APZ42_033264, Late endosomal/lysosomal adaptor and MAPK and MTOR activator 1, Daphnia magna [A0A0P5KDY1]

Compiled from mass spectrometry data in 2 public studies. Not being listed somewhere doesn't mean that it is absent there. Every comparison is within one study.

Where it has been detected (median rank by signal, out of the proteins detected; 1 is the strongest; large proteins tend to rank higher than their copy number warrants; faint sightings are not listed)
  whole organism; rank 1200 of 2300 (1 study)
  gut; rank 1900 of 5000 (1 study)
  whole body; rank 2100 of 4400 (1 study)